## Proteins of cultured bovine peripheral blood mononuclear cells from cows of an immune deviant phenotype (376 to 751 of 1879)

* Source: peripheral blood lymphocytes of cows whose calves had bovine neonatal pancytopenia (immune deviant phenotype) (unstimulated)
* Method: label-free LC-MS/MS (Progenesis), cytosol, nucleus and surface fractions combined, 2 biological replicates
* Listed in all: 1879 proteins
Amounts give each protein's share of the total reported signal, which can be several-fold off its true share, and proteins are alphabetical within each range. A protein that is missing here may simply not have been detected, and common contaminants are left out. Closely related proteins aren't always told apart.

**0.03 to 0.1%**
* A4FUC2_BOVIN
* A4FUD0_BOVIN
* A4IFP6_BOVIN
* A5D980_BOVIN
* A5PJY9_BOVIN
* EntrezGene (ALDH9A1)
* UniProtKB/Swiss-Prot (AT5F1_BOVIN)
* ATP synthase peripheral stalk subunit OSCP, mitochondrial (ATP5PO)
* UniProtKB/Swiss-Prot (C4BPA_BOVIN)
* Catalase (CAT)
* EntrezGene (CD46)
* Coatomer subunit beta (COPB1)
* EntrezGene (COPG)
* HGNC Symbol (DIAPH1)
* Dihydropyrimidinase-related protein 2 (DPYSL2)
* E1B748_BOVIN
* E1BBY7_BOVIN
* Eukaryotic translation initiation factor 2 subunit 1 (EIF2S1)
* Eukaryotic translation initiation factor 3 subunit C (EIF3C)
* ENSBTAP00000002894
* UniProtKB/Swiss-Prot (ESTD_BOVIN)
* F1MEN8_BOVIN
* F1MKZ5_BOVIN
* F1MYG5_BOVIN
* F1N4Y5_BOVIN
* UniProtKB/Swiss-Prot (GLYM_BOVIN)
* UniProtKB/Swiss-Prot (H10_BOVIN)
* UniProtKB/Swiss-Prot (H11_BOVIN)
* Trifunctional enzyme subunit beta, mitochondrial (HADHB)
* EntrezGene (ICAM1)
* EntrezGene (IDO1)
* UniProtKB/Swiss-Prot (LAMP1_BOVIN)
* Serine/threonine-protein kinase PAK 1 (PAK1)
* Proliferating cell nuclear antigen (PCNA)
* Prohibitin 1 (PHB1)
* HGNC Symbol (PIP4K2A)
* Serine/threonine-protein phosphatase 2A catalytic subunit alpha isoform (PPP2CA/PPP2CB)
* UniProtKB/Swiss-Prot (PSD11_BOVIN)
* UniProtKB/Swiss-Prot (PSD12_BOVIN)
* 26S proteasome non-ATPase regulatory subunit 2 (PSMD2)
* 26S proteasome non-ATPase regulatory subunit 3 (PSMD3)
* Q0P5E0_BOVIN
* Q3B7N3_BOVIN
* Q3SX47_BOVIN
* Q3SYT9_BOVIN
* Q58DL4_BOVIN
* Q5E949_BOVIN
* Q9TRB9_BOVIN
* UniProtKB/Swiss-Prot (RAB5C_BOVIN)
* UniProtKB/Swiss-Prot (RBBP4_BOVIN)
* Transforming protein RhoA (RHOA)
* Large ribosomal subunit protein uL14 (RPL23)
* Small ribosomal subunit protein uS8 (RPS15A)
* RNA-splicing ligase RtcB homolog (RTCB)
* EntrezGene (RUVBL2)
* EntrezGene (SEC22B)
* UniProtKB/Swiss-Prot (SEPT1_BOVIN)
* HGNC Symbol (SMCHD1)
* UniProtKB/Swiss-Prot (SUCB2_BOVIN)
* EntrezGene (THBS1)
* HGNC Symbol (TRIM28)
* General vesicular transport factor p115 (USO1)
* HGNC Symbol (VAT1)
* UniProtKB/Swiss-Prot (VATA_BOVIN)
* Vacuolar protein sorting-associated protein 35 (VPS35)
* 14-3-3 protein theta (YWHAQ)

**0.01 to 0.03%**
* A0JN77_BOVIN
* A1L532_BOVIN
* A2VDN8_BOVIN
* A4FUC8_BOVIN
* A4FUZ3_BOVIN
* A4IFT6_BOVIN
* A5D7C6_BOVIN
* A5D7P3_BOVIN
* A5D7S0_BOVIN
* A5D7U9_BOVIN
* A5PJD6_BOVIN
* A5PJE3_BOVIN
* A5PK81_BOVIN
* A6H6Y1_BOVIN
* A6H732_BOVIN
* A6H797_BOVIN
* A6H7F8_BOVIN
* A6H7H3_BOVIN
* A6QLR2_BOVIN
* A6QLS9_BOVIN
* A6QLT9_BOVIN
* A6QLZ0_BOVIN
* A6QP36_BOVIN
* A6QPC6_BOVIN
* A6QPF9_BOVIN
* A6QPX7_BOVIN
* A6QQA3_BOVIN
* A6QQN2_BOVIN
* A6QQP4_BOVIN
* A6QQR5_BOVIN
* A6QQV8_BOVIN
* A6QQX8_BOVIN
* A7E3C8_BOVIN
* A7E3T7_BOVIN
* A7MBC5_BOVIN
* A7MBD4_BOVIN
* A7MBG8_BOVIN
* A7YWH5_BOVIN
* A7Z018_BOVIN
* A7Z057_BOVIN
* EntrezGene (ACO1)
* Acyl-coenzyme A thioesterase 9, mitochondrial (ACOT9)
* Medium-chain acyl-CoA ligase ACSF2, mitochondrial (ACSF2)
* Actin-like protein 6B (ACTL6B)
* UniProtKB/Swiss-Prot (ADA10_BOVIN)
* HGNC Symbol (ADD1)
* EntrezGene (ADSL)
* THO complex subunit 4 (ALYREF)
* EntrezGene (ANP32E)
* UniProtKB/Swiss-Prot (ANXA4_BOVIN)
* UniProtKB/Swiss-Prot (ANXA7_BOVIN)
* EntrezGene (AP1B1)
* UniProtKB/Swiss-Prot (APMAP_BOVIN)
* UniProtKB/Swiss-Prot (APOC3_BOVIN)
* EntrezGene (APOD)
* EntrezGene (APOE)
* UniProtKB/Swiss-Prot (APT_BOVIN)
* ADP-ribosylation factor 4 (ARF4)
* HGNC Symbol (ARF6)
* PRA1 family protein 3 (ARL6IP5)
* EntrezGene (ARPC5)
* Asparagine synthetase [glutamine-hydrolyzing] (ASNS)
* HGNC Symbol (ASXL3)
* Sodium/potassium-transporting ATPase subunit beta-3 (ATP1B3)
* HGNC Symbol (ATP2A2)
* EntrezGene (ATP2A3)
* V-type proton ATPase subunit B, brain isoform (ATP6V1B2)
* HGNC Symbol (BAZ1B)
* EntrezGene (BLA-DQB)
* Mitotic checkpoint protein BUB3 (BUB3)
* Complement component 1 Q subcomponent-binding protein, mitochondrial (C1QBP)
* C3V9V7_BOVIN
* Macrophage-capping protein (CAPG)
* UniProtKB/Swiss-Prot (CATH_BOVIN)
* UniProtKB/Swiss-Prot (CATS_BOVIN)
* HGNC Symbol (CCT6A)
* UniProtKB/Swiss-Prot (CD37_BOVIN)
* T-cell surface glycoprotein CD3 delta chain (CD3D)
* UniProtKB/Swiss-Prot (CD3G_BOVIN)
* CD63 antigen (CD63)
* Phosphatidate cytidylyltransferase 2 (CDS2)
* HGNC Symbol (CKAP4)
* N-acylneuraminate cytidylyltransferase (CMAS)
* Calponin-2 (CNN2)
* 2',3'-cyclic-nucleotide 3'-phosphodiesterase (CNP)
* EntrezGene (COPB2)
* Coactosin-like protein (COTL1)
* HGNC Symbol (CRLF3)
* Alpha-S1-casein (CSN1S1)
* Casein kinase II subunit alpha (CSNK2A1)
* Cathepsin B (CTSB)
* EntrezGene (CYP3A4)
* UniProtKB/Swiss-Prot (DDB1_BOVIN)
* EntrezGene (DDX19B)
* Diacylglycerol kinase alpha (DGKA)
* HGNC Symbol (DOCK11)
* EntrezGene (DPP3)
* E1BCS3_BOVIN
* E1BJK2_BOVIN
* UniProtKB/Swiss-Prot (EFTU_BOVIN)
* EntrezGene (EHD1)
* HGNC Symbol (EHD4)
* EntrezGene (EIF2A)
* Eukaryotic translation initiation factor 2 subunit 3 (EIF2S3)
* Eukaryotic translation initiation factor 3 subunit D (EIF3D)
* HGNC Symbol (EIF3F)
* EntrezGene (EIF3M)
* HGNC Symbol (EML4)
* Epithelial membrane protein 3 (EMP3)
* ENSBTAP00000012357
* ENSBTAP00000019184
* ENSBTAP00000019733
* ENSBTAP00000042872
* EntrezGene (ERAP1)
* UniProtKB/Swiss-Prot (ERO1A_BOVIN)
* Endoplasmic reticulum resident protein 44 (ERP44)
* Eukaryotic peptide chain release factor subunit 1 (ETF1)
* F1MDW1_BOVIN
* F1MEQ3_BOVIN
* F1MEZ5_BOVIN
* F1MK30_BOVIN
* F1MLV1_BOVIN
* F1MMK8_BOVIN
* F1MSH2_BOVIN
* F1MTX7_BOVIN
* F1MW91_BOVIN
* F1MWQ2_BOVIN
* F1MYG0_BOVIN
* F1MZ38_BOVIN
* F1N0X9_BOVIN
* F1N4U9_BOVIN
* F1N556_BOVIN
* F2Z4F0_BOVIN
* EntrezGene (F5)
* HGNC Symbol (FLNB)
* UniProtKB/Swiss-Prot (FPPS_BOVIN)
* EntrezGene (FUS)
* UniProtKB/Swiss-Prot (GBB1_BOVIN)
* EntrezGene (GC)
* EntrezGene (GIMAP5)
* HGNC Symbol (GIMAP8)
* HGNC Symbol (GLG1)
* EntrezGene (GLOD4)
* UniProtKB/Swiss-Prot (GLU2B_BOVIN)
* Glia maturation factor gamma (GMFG)
* Guanine nucleotide-binding protein G(I)/G(S)/G(T) subunit beta-2 (GNB2)
* EntrezGene (GYPC)
* HGNC Symbol (HCFC1)
* Hepatoma-derived growth factor (HDGF)
* HGNC Symbol (HIST1H1A)
* High mobility group protein B2 (HMGB2)
* UniProtKB/Swiss-Prot (HMOX1_BOVIN)
* HGNC Symbol (HNRNPH3)
* UniProtKB/Swiss-Prot (ICOS_BOVIN)
* UniProtKB/Swiss-Prot (IF4A2_BOVIN)
* UniProtKB/Swiss-Prot (IMDH2_BOVIN)
* EntrezGene (INPP5D)
* HGNC Symbol (KHSRP)
* UniProtKB/Swiss-Prot (KPCB_BOVIN)
* LIM and SH3 domain protein 1 (LASP1)
* Galectin-1 (LGALS1)
* EntrezGene (LGMN)
* HGNC Symbol (LRPPRC)
* Leucine-rich repeat-containing protein 59 (LRRC59)
* HGNC Symbol (MARK3)
* HGNC Symbol (MCM2)
* EntrezGene (MCM3)
* DNA replication licensing factor MCM7 (MCM7)
* Myosin regulatory light polypeptide 9 (MYL9)
* UniProtKB/Swiss-Prot (NCPR_BOVIN)
* NADH-ubiquinone oxidoreductase 75 kDa subunit, mitochondrial (NDUFS1)
* Nucleoside diphosphate kinase B (NME2)
* HGNC Symbol (NPEPPS)
* EntrezGene (NPTN)
* Nucleobindin-1 (NUCB1)
* HGNC Symbol (NUP210)
* HGNC Symbol (OSBP)
* HGNC Symbol (OXSR1)
* UniProtKB/Swiss-Prot (P5CR3_BOVIN)
* Polyadenylate-binding protein 1 (PABPC1)
* EntrezGene (PCCA)
* Prenylcysteine oxidase 1 (PCYOX1)
* HGNC Symbol (PDS5A)
* UniProtKB/Swiss-Prot (PEBP1_BOVIN)
* HGNC Symbol (PFAS)
* ATP-dependent 6-phosphofructokinase, liver type (PFKL/PFKM)
* UniProtKB/Swiss-Prot (PGM1_BOVIN)
* Phosphatidylinositol transfer protein beta isoform (PITPNB)
* UniProtKB/Swiss-Prot (PLRG1_BOVIN)
* Thioredoxin-dependent peroxide reductase, mitochondrial (PRDX3)
* Peroxiredoxin-5, mitochondrial (PRDX5)
* cAMP-dependent protein kinase type I-alpha regulatory subunit (PRKAR1A)
* HGNC Symbol (PRPF40A)
* UniProtKB/Swiss-Prot (PSA6_BOVIN)
* PC4 and SFRS1-interacting protein (PSIP1)
* Proteasome subunit alpha type-4 (PSMA4)
* Proteasome subunit alpha type-7 (PSMA7)
* EntrezGene (PSMB1)
* Proteasome subunit beta type-4 (PSMB4)
* 26S proteasome regulatory subunit 7 (PSMC2)
* 26S proteasome regulatory subunit 6B (PSMC4)
* 26S proteasome regulatory subunit 8 (PSMC5)
* EntrezGene (PSMD13)
* UniProtKB/Swiss-Prot (PSMD5_BOVIN)
* EntrezGene (PSMD6)
* 26S proteasome non-ATPase regulatory subunit 7 (PSMD7)
* EntrezGene (PTGR1)
* EntrezGene (PUF60)
* EntrezGene (PYGB)
* Q08DB4_BOVIN
* Q08E01_BOVIN
* Q0P5F6_BOVIN
* Q0P5K0_BOVIN
* Q0VCV0_BOVIN
* Q148D3_BOVIN
* Q148M9_BOVIN
* Q1RMM9_BOVIN
* Q1RMW3_BOVIN
* Q24JZ7_BOVIN
* Q29RH9_BOVIN
* Q29RQ2_BOVIN
* Q2KIA8_BOVIN
* Q3MHK9_BOVIN
* Q3SWY7_BOVIN
* Q3SX31_BOVIN
* Q3SZ81_BOVIN
* Q3SZZ9_BOVIN
* Q3T076_BOVIN
* Q3ZBS7_BOVIN
* Q3ZCA7_BOVIN
* Q3ZCE2_BOVIN
* Q3ZCH8_BOVIN
* Q52ZH3_BOVIN
* Q5E9E0_BOVIN
* Q5E9F1_BOVIN
* Q5EAA6_BOVIN
* Q861S4_BOVIN
* Q8MJX1_BOVIN
* UniProtKB/Swiss-Prot (RAB18_BOVIN)
* EntrezGene (RAB1B)
* EntrezGene (RAB21)
* UniProtKB/Swiss-Prot (RAC1_BOVIN)
* UniProtKB/Swiss-Prot (RAP1A_BOVIN)
* RAS protein activator like-3 (RASAL3)
* Histone-binding protein RBBP7 (RBBP7)
* HGNC Symbol (RBM39)
* UniProtKB/Swiss-Prot (RL10A_BOVIN)
* UniProtKB/Swiss-Prot (RL27A_BOVIN)
* UniProtKB/Swiss-Prot (RL31_BOVIN)
* UniProtKB/Swiss-Prot (RL36_BOVIN)
* UniProtKB/Swiss-Prot (RLA2_BOVIN)
* Large ribosomal subunit protein uL13 (RPL13A)
* Large ribosomal subunit protein eL15 (RPL15)
* Large ribosomal subunit protein eL24 (RPL24)
* Large ribosomal subunit protein eL27 (RPL27)
* Large ribosomal subunit protein eL32 (RPL32)
* Large ribosomal subunit protein uL29 (RPL35)
* Large ribosomal subunit protein uL2 (RPL8)
* Small ribosomal subunit protein eS12 (RPS12)
* Small ribosomal subunit protein uS19 (RPS15)
* Small ribosomal subunit protein eS19 (RPS19)
* Small ribosomal subunit protein eS24 (RPS24)
* Small ribosomal subunit protein eS4 (RPS4)
* Ribosomal L1 domain-containing protein 1 (RSL1D1)
* UniProtKB/Swiss-Prot (S10AA_BOVIN)
* SUMO-activating enzyme subunit 1 (SAE1)
* Signal peptidase complex catalytic subunit SEC11A (SEC11A)
* EntrezGene (SEMA4A)
* Septin-2 (SEPTIN2)
* EntrezGene (SERPINB6)
* UniProtKB/Swiss-Prot (SF3A1_BOVIN)
* UniProtKB/Swiss-Prot (SFXN1_BOVIN)
* HGNC Symbol (SH3BP1)
* EntrezGene (SKIV2L2)
* EntrezGene (SMARCA5)
* HGNC Symbol (SMARCC2)
* UniProtKB/Swiss-Prot (SMU1_BOVIN)
* EntrezGene (SNRNP40)
* Small nuclear ribonucleoprotein Sm D2 (SNRPD2)
* HGNC Symbol (SPTA1)
* HGNC Symbol (SPTB)
* EntrezGene (SRRT)
* Serine/arginine-rich splicing factor 1 (SRSF1)
* UniProtKB/Swiss-Prot (SRSF7_BOVIN)
* Translocon-associated protein subunit alpha (SSR1)
* UniProtKB/Swiss-Prot (SSRD_BOVIN)
* EntrezGene (SSRP1)
* EntrezGene (STAT3)
* UniProtKB/Swiss-Prot (STIP1_BOVIN)
* Sulfotransferase 1A1 (SULT1A1)
* EntrezGene (SUPT5H)
* UniProtKB/Swiss-Prot (SYRC_BOVIN)
* Transgelin-2 (TAGLN2)
* EntrezGene (TCRA)
* UniProtKB/Swiss-Prot (THIL_BOVIN)
* UniProtKB/Swiss-Prot (THIM_BOVIN)
* HGNC Symbol (TM9SF2)
* EntrezGene (TMPO)
* UniProtKB/Swiss-Prot (TNR6_BOVIN)
* HGNC Symbol (TPR)
* Tubulin beta-4B chain (TUBB4B)
* Thioredoxin reductase 1, cytoplasmic (TXNRD1)
* EntrezGene (UBA6)
* UTP--glucose-1-phosphate uridylyltransferase (UGP2)
* HGNC Symbol (USP5)
* HGNC Symbol (VARS)
* EntrezGene (VRK1)
* EntrezGene (WDR5)
* UniProtKB/Swiss-Prot (XPP1_BOVIN)
* EntrezGene (YARS)